Cricetulus griseus I79_000928, Small ribosomal subunit protein uS7m

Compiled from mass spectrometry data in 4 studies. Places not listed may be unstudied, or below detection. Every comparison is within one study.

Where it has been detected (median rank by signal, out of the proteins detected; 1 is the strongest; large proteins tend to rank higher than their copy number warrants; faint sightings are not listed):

- CHO-K1GS cells [#830 of 4700 (1 study)]
- CHO-K1 cells [#1900 of 5000 (2 studies, 1800 to 2100)]

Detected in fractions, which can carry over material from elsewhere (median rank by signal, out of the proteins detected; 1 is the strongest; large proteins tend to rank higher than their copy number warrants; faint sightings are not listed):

- CHO cells, subcellular fractions pooled [#1200 of 4600 (1 study)]

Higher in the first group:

- concentrated feed (hyperosmolality) vs control medium addition, day 6 — CHO DP-12 cells in fed-batch suspension culture, day 6 — 1.9x (n=4)